Title: PP_2357 Type 1 pili protein CsuB, putative, Pseudomonas putida

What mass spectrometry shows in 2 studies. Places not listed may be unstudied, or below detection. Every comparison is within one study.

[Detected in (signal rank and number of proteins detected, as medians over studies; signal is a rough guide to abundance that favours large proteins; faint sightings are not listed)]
- cultured cells  #2300 of 3700 (1 study)

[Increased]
- 0.5 g/L isoprenol vs glucose [Pseudomonas putida KT2440 wild-type cells carrying plasmid pTE518]: 8.3x (n=2)
- 1 g/L isoprenol vs glucose [Pseudomonas putida KT2440 wild-type cells carrying plasmid pTE518]: 7.3x (n=2)
- 48 h vs 8 h in deepwell plates [Pseudomonas putida KT2440 engineered strain 2595]: 2.6x (n=3)